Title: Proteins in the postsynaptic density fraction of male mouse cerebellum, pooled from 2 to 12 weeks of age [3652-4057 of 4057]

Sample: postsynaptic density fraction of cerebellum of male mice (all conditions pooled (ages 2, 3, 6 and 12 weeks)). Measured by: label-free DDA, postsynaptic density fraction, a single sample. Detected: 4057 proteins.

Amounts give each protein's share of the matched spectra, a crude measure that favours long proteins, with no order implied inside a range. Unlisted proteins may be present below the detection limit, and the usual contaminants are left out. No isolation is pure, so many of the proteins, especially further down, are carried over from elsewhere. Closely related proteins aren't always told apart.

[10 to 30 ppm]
tuftelin-interacting protein 11 (10190660)
ly6/PLAUR domain-containing protein 1 isoform X1 (1039730068)
transcription factor MafG isoform X1 (1039735936)
src-like-adapter isoform X1 (1039748529)
chondroadherin-like protein isoform X1 (1039748598)
trafficking protein particle complex subunit 8 isoform X1 (1039756552)
sorbin and SH3 domain-containing protein 1 isoform X25 (1039757364)
protein PAXX isoform X1 (1039759962)
calmodulin-binding transcription activator 1 isoform X2 (1039766247)
hormone-sensitive lipase isoform X1 (1039777411)
WD repeat domain phosphoinositide-interacting protein 4 isoform X1 (1039797914)
acyl-coenzyme A: cholesterol acyltransferase (1066810)
h1-calponin alpha (1069994)
imprinted and ancient (10863157)
developmentally-regulated GTP-binding protein 2 (10946678)
alcohol dehydrogenase (10946870)
melanoma-associated antigen E1 (111378377)
apoptosis-stimulating of p53 protein 2 (112799851)
U1 small nuclear ribonucleoprotein A (114052106)
tetratricopeptide repeat protein 21B isoform a (114158711)
mediator of RNA polymerase II transcription subunit 14 isoform a (115270977)
fructosamine-3-kinase isoform a (11528496)
4-trimethylaminobutyraldehyde dehydrogenase precursor (115334671)
modulator of apoptosis 1 (11612503)
Serine protease inhibitor A3K (116961)
contactin-3 precursor (117938277)
E3 ubiquitin-protein ligase SHPRH isoform a (118150662)
Crk-associated substrate (1184125)
proline dehydrogenase 1, mitochondrial precursor (118601004)
ankyrin repeat domain-containing protein 34A (120953245)
peptidyl-prolyl cis-trans isomerase FKBP1B (123173728)
sorcin isoform 1 (124430537)
microtubule-associated protein 9 (124486997)
uracil phosphoribosyltransferase homolog (124487135)
HEAT repeat-containing protein 5B (124487157)
PHD finger protein 3 (124487309)
NFX1-type zinc finger-containing protein 1 isoform a (124487311)
transmembrane protein 229A (125347403)
C2 domain-containing protein 3 (125347500)
Fanconi anemia group I protein homolog (126722700)
selenocysteine-specific elongation factor (12746442)
RIKEN cDNA 4930455C21 gene (12805533)
unnamed protein product (12832459)
unnamed protein product (12835837)
unnamed protein product (12846809)
unnamed protein product (12847527)
unnamed protein product (12848446)
unnamed protein product (12850126)
unnamed protein product (12851374)
unnamed protein product (12854930)
unnamed protein product (12861030)
cleavage stimulation factor subunit 1 (13195628)
zinc finger protein-like 1 (13195658)
galactosylgalactosylxylosylprotein 3-beta-glucuronosyltransferase 3 (13195672)
multiple myeloma tumor-associated protein 2 homolog (13259376)
mediator of DNA damage checkpoint protein 1 (132626693)
EGF repeat transmembrane protein (1336628)
Trappc2l protein, partial (133777819)
6-phosphogluconolactonase isoform 1 (13384778)
serine/arginine-rich splicing factor 9 (13385016)
protein FAM136A (13385042)
pre-mRNA-splicing factor SYF1 (13385660)
uncharacterized protein C6orf203 homolog (13385904)
probable proline--tRNA ligase, mitochondrial isoform 2 (139948914)
14029390
CREB-regulated transcription coactivator 3 (140971160)
ribosome biogenesis protein BRX1 homolog (141802630)
colorectal mutant cancer protein isoform 1 (145699114)
NAD kinase 2, mitochondrial isoform 1 (146134392)
leucine-rich repeat serine/threonine-protein kinase 2 (146231954)
synapse differentiation-inducing gene protein 1 (147903397)
IWS1 homolog (S. cerevisiae), isoform CRA_b, partial (148664636)
mCG129810, isoform CRA_b, partial (148664964)
mCG141781, isoform CRA_b, partial (148665188)
nuclear cap binding protein subunit 2, isoform CRA_b (148665345)
DNA segment, Chr 12, ERATO Doi 553, expressed, isoform CRA_b, partial (148666026)
leucine-rich repeats and immunoglobulin-like domains 1 (148666922)
chemokine (C-X-C motif) ligand 12, isoform CRA_c, partial (148667157)
EMG1 nucleolar protein homolog (S. cerevisiae), isoform CRA_b (148667332)
Von Willebrand factor homolog (148667418)
pregnancy zone protein, isoform CRA_b, partial (148667475)
desmin, partial (148667985)
claudin 10, isoform CRA_a (148668247)
RIKEN cDNA 3110002H16, isoform CRA_a, partial (148669611)
pecanex homolog (Drosophila), isoform CRA_b, partial (148670777)
148671643
solute carrier family 25 (mitochondrial carrier, peroxisomal membrane protein), member 17, isoform CRA_c (148672633)
trinucleotide repeat containing 6b, isoform CRA_a (148672646)
RIKEN cDNA 1700012H17, isoform CRA_c, partial (148673748)
mCG21063, isoform CRA_b, partial (148674161)
Sec11-like 1 (S. cerevisiae), isoform CRA_d (148675018)
desmuslin, isoform CRA_b (148675233)
regulator of G-protein signaling 19, isoform CRA_f (148675499)
unc-5 homolog C (C. elegans), isoform CRA_b, partial (148680122)
ankyrin 2, brain, isoform CRA_b (148680322)
zyxin, isoform CRA_b, partial (148681536)
neurexophilin 1, isoform CRA_a, partial (148681975)
UDP-glucose ceramide glucosyltransferase-like 1, isoform CRA_a, partial (148682526)
nestin, isoform CRA_a, partial (148683377)
epsin 3, isoform CRA_b, partial (148683978)
cDNA sequence BC018371, isoform CRA_a (148683984)
plexin domain containing 1, isoform CRA_a, partial (148684158)
sorting nexin associated golgi protein 1, partial (148686440)
adenylosuccinate synthetase like 1, isoform CRA_c, partial (148686645)
mCG118034, isoform CRA_b (148689419)
TRH-degrading enzyme, isoform CRA_b (148689814)
Tnf receptor-associated factor 7, isoform CRA_a (148690387)
tuberous sclerosis 2, isoform CRA_e (148690398)
mCG12842, isoform CRA_a, partial (148690406)
transmembrane protein 143, isoform CRA_e, partial (148690964)
solute carrier family 25, member 27, isoform CRA_b (148691463)
alanyl-tRNA synthetase like (148691494)
mCG18237, isoform CRA_c (148691502)
RIKEN cDNA C230094A16, isoform CRA_b (148691845)
transcription elongation factor A (SII)-like 5, partial (148691903)
RIKEN cDNA 3100004P22, partial (148692054)
RIKEN cDNA 1110006G06, isoform CRA_a (148692139)
RIKEN cDNA 1810026J23 (148693260)
loss of heterozygosity, 11, chromosomal region 2, gene A homolog (human), isoform CRA_b, partial (148693525)
expressed sequence AW551984, isoform CRA_a, partial (148693542)
ZW10 homolog (Drosophila), centromere/kinetochore protein (148693771)
WD repeat domain 61, isoform CRA_a, partial (148693879)
leucine rich repeat containing 49, isoform CRA_a, partial (148694050)
retinoic acid induced 1, isoform CRA_a (148694670)
mitogen activated protein kinase binding protein 1, isoform CRA_a (148696031)
CTD (carboxy-terminal domain, RNA polymerase II, polypeptide A) small phosphatase like 2, isoform CRA_a, partial (148696132)
mCG11496, isoform CRA_a (148696491)
transducin (beta)-like 1 X-linked, isoform CRA_a, partial (148697254)
eukaryotic translation initiation factor 3, subunit 7 (zeta), isoform CRA_c, partial (148697712)
expressed sequence C77080, isoform CRA_a, partial (148698260)
148700821
trans-acting transcription factor 4, partial (148701533)
cleavage and polyadenylation specificity factor 3, isoform CRA_b, partial (148702078)
spermatogenesis associated 5, isoform CRA_a (148703168)
tankyrase, TRF1-interacting ankyrin-related ADP-ribose polymerase, isoform CRA_a, partial (148703499)
protocadherin 17 (148703803)
148703835
regulator of chromosome condensation (RCC1) and BTB (POZ) domain containing protein 2, isoform CRA_b, partial (148703915)
mCG3169, isoform CRA_a, partial (148704665)
mCG7607, partial (148704684)
tetratricopeptide repeat domain 15, isoform CRA_b, partial (148705002)
intraflagellar transport 172 homolog (Chlamydomonas), isoform CRA_a, partial (148705414)
peroxisomal biogenesis factor 11b, isoform CRA_c, partial (148706956)
non-metastatic cells 7, protein expressed in, isoform CRA_b, partial (148707307)
mCG131554, isoform CRA_b (148707695)
cyclin M2, isoform CRA_a, partial (148710072)
lysophosphatidylcholine acyltransferase 1 (148747363)
K-Cl cotransporter 3a (15042077)
CTP synthetase (1515357)
Ribosomal protein S6 kinase, polypeptide 4 (15277982)
Doc2beta (1565191)
neurogenic differentiation factor 2 (157266290)
G protein-gated muscarinic K channel (1582163)
E3 ubiquitin-protein ligase DZIP3 isoform 1 (158517947)
cullin-4B (158635985)
small conductance calcium-activated potassium channel protein 3 (158854044)
translocation protein SEC63 homolog (158937300)
G protein-coupled receptor kinase 5 (159032059)
apolipoprotein A-I preproprotein (160333304)
sepiapterin reductase (160333789)
NEDD8-activating enzyme E1 catalytic subunit isoform 1 (162135936)
tyrosyl-DNA phosphodiesterase 1 (162417986)
retinoblastoma-binding protein 5 (164450487)
Xenotropic and polytropic retrovirus receptor 1 homolog (166227730)
failed axon connections homolog (167234386)
formin-binding protein 1-like isoform 1 (167900466)
phosphatidylinositol 3,4,5-trisphosphate 5-phosphatase 2 (170172575)
mitochondrial import inner membrane translocase subunit TIM44 (170763467)
PRP31 pre-mRNA processing factor 31 homolog (yeast) (17390879)
cytoplasmic aconitase (18098515)
nidogen 2 protein (18535663)
Myosin, heavy polypeptide 1, skeletal muscle, adult (187956263)
MutS homolog 3 (E. coli) (187956273)
alpha-aminoadipic semialdehyde dehydrogenase isoform b (188035915)
translation initiation factor eIF-2B subunit delta isoform 1 (188219553)
chromodomain-helicase-DNA-binding protein 2 (189458810)
nurim (19527352)
RNA polymerase-associated protein RTF1 homolog precursor (195976788)
exosome complex component RRP46 (20070392)
Coiled-coil domain containing 101 (20072406)
Gtf3c5 protein (20073129)
activating signal cointegrator 1 complex subunit 2 (20270208)
superkiller viralicidic activity 2-like 2 (21312352)
mitochondrial tRNA-specific 2-thiouridylase 1 (21312518)
NADH-cytochrome b5 reductase 1 (21312524)
probable ATP-dependent RNA helicase DDX56 (21312650)
radial spoke head protein 9 homolog (21312974)
glutathione S-transferase kappa 1 (21313138)
cytochrome c oxidase protein 20 homolog (21313516)
mitochondrial chaperone BCS1 (21313544)
probable dimethyladenosine transferase (21313560)
phosphoribosyl pyrophosphate synthase-associated protein 2 isoform a (21450169)
alanyl-tRNA editing protein Aarsd1 (21450213)
exosome complex component RRP4 (21450259)
40S ribosomal protein S21 (21536222)
protein phosphatase 1 regulatory subunit 1B isoform 1 (21536256)
presequence protease, mitochondrial precursor (21699068)
pleckstrin homology domain-containing family B member 2 isoform 1 (21704016)
Chain A, Crystal Structure Of Mouse TestisBRAIN RNA-Binding Protein (Tb-Rbp) (21730459)
Chain A, Alpha-Catenin Fragment, Residues 385-651 (21730675)
methyl-CpG-binding domain protein 2 isoform 1 (218931229)
Anaphase promoting complex subunit 1 (219520555)
F-box protein 45 (22267973)
lipoma-preferred partner homolog isoform 1 (225543157)
N-alpha-acetyltransferase 15, NatA auxiliary subunit (225543482)
ras-related protein Rab-31 (225579124)
RNA pseudouridylate synthase domain-containing protein 3 (226494518)
inter-alpha-trypsin inhibitor heavy chain H2 precursor (226874935)
synaptopodin-2 (226958463)
Bag4 protein, partial (23273683)
nucleolar protein of 40 kDa (23346607)
wiskott-Aldrich syndrome protein family member 2 (23510313)
protein FAM102A (23956346)
tRNA pseudouridine synthase-like 1 (241896974)
protein FAM210A (24418876)
TBC domain-containing protein kinase-like protein (254553514)
serine/threonine-protein kinase MRCK gamma (254675191)
nuclear cap-binding protein subunit 3 (255003740)
cleavage and polyadenylation specificity factor subunit 1 isoform 1 (255918233)
cytosolic purine 5'-nucleotidase isoform 1 (256665234)
SPATS2-like protein isoform 1 (257096026)
PH domain leucine-rich repeat-containing protein phosphatase 1 (257467468)
opioid growth factor receptor (258679484)
mKIAA0952 protein (26006233)
chondroitin sulfate proteoglycan 5 isoform b precursor (261878594)
AT-rich interactive domain-containing protein 2 (262231796)
unnamed protein product (26326001)
unnamed protein product (26331214)
unnamed protein product (26331968)
unnamed protein product (26344968)
unnamed protein product (26352009)
unnamed protein product (26353772)
CCR4-NOT transcription complex subunit 11 (26553441)
transcription initiation factor TFIID subunit 9B isoform 1 (269784727)
UPF0505 protein C16orf62 homolog (270047485)
WD repeat domain phosphoinositide-interacting protein 3 (27229002)
probable ATP-dependent RNA helicase DDX47 (27229058)
zinc finger protein 687 (27229259)
prenylcysteine oxidase-like precursor (27370248)
transmembrane protein 266 (27370422)
Hdac6 protein (27370650)
Insulin degrading enzyme (27371196)
nucleoporin NDC1 (28077005)
integrator complex subunit 5 (28849895)
ly6/PLAUR domain-containing protein 6 precursor (28893103)
Pro-melanin-concentrating hormone (28913433)
mKIAA0359 protein (28972173)
mKIAA1200 protein (28972660)
mKIAA1707 protein (28972816)
protein SEC13 homolog (29150272)
ATP-dependent (S)-NAD(P)H-hydrate dehydratase isoform 1 (298676450)
magnesium transporter protein 1 (298676496)
WD repeat-containing protein 24 (30424575)
graves disease carrier protein homolog (30424808)
ankyrin repeat domain-containing protein SOWAHB (30424924)
equilibrative nucleoside transporter 1 isoform 1 (312283707)
NF-kappa-B inhibitor-interacting Ras-like protein 1 isoform 1 (31541888)
RNA polymerase II-associated factor 1 homolog (31980912)
glutaredoxin-1 (31981458)
ganglioside-induced differentiation associated protein 3 (3378458)
Kinesin-like protein KIF21B (341940868)
ephrin type-A receptor 4 precursor (34328113)
STE20-related kinase adapter protein alpha isoform 1 (356995839)
ankyrin repeat and LEM domain-containing protein 2 isoform 1 (359465542)
mKIAA0018 protein (37359736)
mKIAA0132 protein (37359786)
mKIAA0253 protein (37359868)
mKIAA1162 protein (37360266)
mKIAA1499 protein (37360414)
mKIAA1668 protein (37360502)
Zinc finger protein ZIC 2 (37999951)
amyloid beta A4 precursor protein-binding family A member 2 (39930317)
DENN domain-containing protein 5A isoform 1 (39930409)
glycerol-3-phosphate phosphatase (40254507)
xaa-Pro aminopeptidase 1 (406855427)
progesterone-induced-blocking factor 1 (46852193)
mFLJ00107 protein (47847416)
multiple epidermal growth factor-like domains protein 10 precursor (50233828)
mKIAA0256 protein (50510425)
mKIAA0737 protein (50510609)
mKIAA1181 protein (50510831)
mKIAA1706 protein (50511063)
trophinin isoform 1 (50593518)
protein phosphatase 1E (54873617)
PTB domain-containing engulfment adapter protein 1 isoform X1 (568906963)
diacylglycerol kinase delta isoform X1 (568908829)
protein transport protein Sec16A isoform X1 (568913415)
zinc finger E-box-binding homeobox 2 isoform X1 (568913696)
pre-mRNA-processing factor 40 homolog A isoform X1 (568914012)
low-density lipoprotein receptor-related protein 1B isoform X1 (568914579)
pre-mRNA-splicing factor CWC22 homolog isoform X1 (568918936)
YTH domain-containing family protein 3 isoform X1 (568920862)
GTP-binding protein Rit1 isoform X1 (568922124)
heparan sulfate 2-O-sulfotransferase 1 isoform X1 (568922728)
endophilin-B1 isoform X3 (568923290)
PDZ and LIM domain protein 5 isoform X1 (568923335)
tropomyosin alpha-3 chain isoform X6 (568923545)
tyrosine-protein phosphatase non-receptor type 3 isoform X1 (568927055)
cAMP-specific 3',5'-cyclic phosphodiesterase 4B isoform X1 (568928605)
trans-2-enoyl-CoA reductase, mitochondrial isoform X1 (568931283)
stromal interaction molecule 2 isoform X1 (568933659)
fibroblast growth factor receptor 3 isoform X1 (568933722)
PERQ amino acid-rich with GYF domain-containing protein 1 isoform X1 (568938514)
integrator complex subunit 1 isoform X1 (568938771)
protein tweety homolog 3 isoform X1 (568938857)
nuclear respiratory factor 1 isoform X1 (568939459)
C2 domain-containing protein 5 isoform X1 (568944290)
neuron navigator 2 isoform X25 (568948752)
syntaxin-4 isoform X1 (568950028)
BRCA2-interacting transcriptional repressor EMSY isoform X1 (568950187)
aspartate beta-hydroxylase domain-containing protein 1 isoform X1 (568950442)
teneurin-4 isoform X5 (568950568)
BTB/POZ domain-containing protein 10 isoform X1 (568951309)
cell migration-inducing and hyaluronan-binding protein isoform X1 (568951708)
unconventional myosin-XVI isoform X1 (568953283)
teneurin-3 isoform X1 (568954791)
contactin-5 isoform X1 (568958538)
centrosomal protein of 164 kDa isoform X1 (568959095)
ubiquitin-associated and SH3 domain-containing protein B isoform X1 (568960123)
ubiquitin carboxyl-terminal hydrolase 3 isoform X1 (568961361)
T-cell activation inhibitor, mitochondrial isoform X1 (568963950)
protein NEDD1 isoform X1 (568966904)
activating signal cointegrator 1 complex subunit 1 isoform X1 (568968382)
WD repeat-containing protein 81 isoform X1 (568972320)
nucleosome-remodeling factor subunit BPTF isoform X1 (568972594)
chromodomain-helicase-DNA-binding protein 3 isoform X8 (568973031)
protein spinster homolog 2 isoform X1 (568973129)
protein TSSC1 isoform X1 (568977815)
histone-lysine N-methyltransferase setd3 isoform X2 (568980080)
zinc finger MYND domain-containing protein 11 isoform X1 (568981408)
SLAIN motif-containing protein 1 isoform X1 (568986275)
TBC1 domain family member 4 isoform X1 (568987144)
leucine-rich repeat-containing protein 16B isoform X1 (568987748)
kidney mitochondrial carrier protein 1 isoform X1 (568988589)
serine-rich coiled-coil domain-containing protein 2 isoform X1 (568988894)
protein Smaug homolog 1 isoform X1 (568988944)
SLIT and NTRK-like protein 5 isoform X1 (568988974)
nck-associated protein 5-like isoform X1 (568992761)
protein HIRA isoform X1 (568994634)
probable palmitoyltransferase ZDHHC8 isoform X1 (568995527)
baculoviral IAP repeat-containing protein 6 isoform X1 (568998717)
scaffold attachment factor B2 isoform X1 (569000046)
pre-mRNA 3' end processing protein WDR33 isoform X1 (569004614)
Golgi-specific brefeldin A-resistance guanine nucleotide exchange factor 1 isoform X1 (569006199)
NF-kappa-B-repressing factor isoform X1 (569009121)
probable E3 ubiquitin-protein ligase MID2 isoform X1 (569011311)
complex I assembly factor TMEM126B, mitochondrial (58037123)
Chain A, Crystal Structure Of The Ap-2 Clathrin Adaptor Alpha- Appendage (5822376)
protein phosphatase 1 regulatory subunit 3F isoform 1 (594542527)
mKIAA4013 protein (60359866)
mKIAA4036 protein (60359970)
mKIAA4074 protein (60360124)
mKIAA4210 protein (60360602)
mKIAA4216 protein (60360606)
exocyst complex component 6 (62526126)
6630624
CD82 antigen (6671718)
secretogranin-2 isoform 1 precursor (6677865)
neuron-specific protein family member 2 (6679142)
NADPH--cytochrome P450 reductase (6679421)
3-beta-hydroxysteroid-Delta(8),Delta(7)-isomerase (6681255)
ATP-binding cassette sub-family G member 2 (6752944)
adenylate kinase 4, mitochondrial (6753022)
general transcription factor IIH subunit 4 (6754094)
ras-related protein Rab-33A (6755260)
semaphorin-4G precursor (6755462)
signal recognition particle 9 kDa protein (6755662)
nucleolysin TIA-1 isoform 1 (6755783)
round spermatid basic protein 1 (67906201)
BDNF/NT-3 growth factors receptor isoform a precursor (68215970)
argininosuccinate synthase (6996911)
transmembrane protein 65 (70778812)
serine/threonine-protein kinase STK11 isoform L (7106425)
eukaryotic translation initiation factor 2 subunit 3, Y-linked (7242148)
acyl-protein thioesterase 2 (7242156)
hexokinase-2 (7305143)
potassium voltage-gated channel subfamily A member 6 (7305201)
unnamed protein product (74192795)
unnamed protein product (74195524)
unnamed protein product (74200133)
unnamed protein product (74202967)
unnamed protein product (74203117)
unnamed protein product (74209147)
unnamed protein product (74227591)
unnamed protein product (74228855)
tensin-1 isoform X1 (755492299)
uncharacterized protein C1orf226 homolog isoform X1 (755495856)
SH2 domain-containing adapter protein F isoform X1 (755500173)
nuclear receptor corepressor 2 isoform X1 (755514082)
plasma membrane calcium-transporting ATPase 2 isoform X4 (755515949)
NFU1 iron-sulfur cluster scaffold homolog, mitochondrial isoform X1 (755517104)
interferon-induced transmembrane protein 10 isoform X2 (755524222)
regulator of G-protein signaling 6 isoform X1 (755542850)
glypican-5 isoform X1 (755547502)
heme oxygenase 2 isoform X1 (755553196)
selenoprotein H (76781489)
protein KIBRA (82524278)
V-type proton ATPase 116 kDa subunit a isoform 2 (83627707)
myeloid leukemia factor 1 isoform a (88196767)
sialidase-4 isoform 1 (894216196)
myelin protein P0 isoform L-MPZ precursor (937425175)
dual specificity mitogen-activated protein kinase kinase 4 isoform a (939699106)
lysosome-associated membrane glycoprotein 1 isoform 1 precursor (957564943)
unknown (9719368)
forkhead box protein O3 (9789951)
fatty acid desaturase 2 (9790071)